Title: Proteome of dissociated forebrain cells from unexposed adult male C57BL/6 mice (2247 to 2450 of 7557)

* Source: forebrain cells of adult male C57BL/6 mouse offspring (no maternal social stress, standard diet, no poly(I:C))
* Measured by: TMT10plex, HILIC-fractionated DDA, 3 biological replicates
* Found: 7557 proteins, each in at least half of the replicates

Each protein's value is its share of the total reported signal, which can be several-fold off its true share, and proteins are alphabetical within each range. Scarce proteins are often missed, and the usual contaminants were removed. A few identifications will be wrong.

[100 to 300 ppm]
* Acad10
* Acss2
* Adnp
* Aif1
* Arfip1
* Arhgap12
* Arhgap35
* Atp5mf
* Atp6v1f
* Bag5
* Brsk1
* Casp8
* Casq2
* Ccz1
* Cd47
* Cd82
* Cdh2
* Cep290
* Clpx
* Coasy
* Cr1l
* Dclk2
* Dctn4
* Diaph2
* Dtymk
* Dync1i1
* Eefsec
* Emd
* Exosc10
* Fam114a2
* Folh1
* Gab1
* Gabpa
* Gm2a
* Gnpda2
* Ifit1
* Kcnj10
* Lars2
* Lrrc8c
* Marcksl1
* Mospd2
* Mtco2
* Ngef
* Pcbd2
* Pcmt1
* Pcnt
* Pdpr
* Pfn2
* Pitpnc1
* Pla2g7
* Plbd2
* Pld4
* Ppfia3
* Prkg1
* Psd3
* Psmd9
* Rpl10/Rpl10l
* Rps6ka4
* Rras2
* Rsph1
* Safb2
* Scamp3
* Serpinb6b
* Serpine2
* Sf1
* Sgta
* Skt
* Slc17a7
* Slc27a4
* Slc4a1
* Sort1
* Srpk2
* Stx5
* Syn3
* Tbc1d10b
* Tbl1xr1
* Tgoln1/Tgoln2
* Tomm34
* Trappc3
* Ube2o
* Usp15
* Usp47
* Vps18

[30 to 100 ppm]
* Aass
* Abcb10
* Acp6
* Acsf3
* Acss3
* Adgrf5
* Agpat5
* Agps
* Anapc5
* Apoo
* Atg7
* Atp5mg
* Bcas2
* Bcat1
* Blvrb
* Brk1
* Cacna2d2
* Camsap2
* Cdkn1b
* Cetn2
* Cfdp1
* Chga
* Ciapin1
* Clpp
* Clptm1
* Cops7a
* Cplx2
* Ctcf
* Cttnbp2
* Dag1
* Dennd4c
* Dhrs7b
* Dip2a
* Dis3
* Dnaja2
* Dnaja3
* Dnajc11
* Dock5
* Drg1
* Dynll2
* Edc4
* Fads2
* Fah
* Fcsk
* Gad2
* Galc
* Gdap1
* Gga1
* Gnb5
* Grk2
* Gsto1
* Gyg1
* Hbs1l
* Hpca
* Igf1r
* Itgb4
* Kyat1
* Lrrc8a
* Lsm14a
* Map1s
* Map2k4
* Me3
* Msh2
* Msh6
* Mtmr1
* Mtr
* Nae1
* Ncbp2
* Ndufs6
* Nemf
* Nfia
* Nfix
* Nt5c2
* Nudt9
* Nup85
* Pdxp
* Pfdn6
* Plxnb1
* Ppox
* Ppp1r12c
* Ppp2r5e
* Prkag1
* Ptgis
* Ptprn2
* Pxn
* Pycr2
* Rbbp6
* Rer1
* Rhog
* Rpl29
* Rpl35
* Rtf1
* Rufy1
* Sec24b
* Sepsecs
* Serpina1a/Serpina1c
* Setd3
* Skic3
* Slc2a3
* Snrnp40
* Sntb2
* Sord
* Srm
* Srprb
* Srsf2
* Stag1
* Sub1
* Sumo2
* Sun1
* Syp
* Tacc1
* Tbcel
* Thoc5
* Tmed7
* Trim3
* Ttyh1
* Uba5
* Ubxn6
* Vps36
* Wdr11
* Znfx1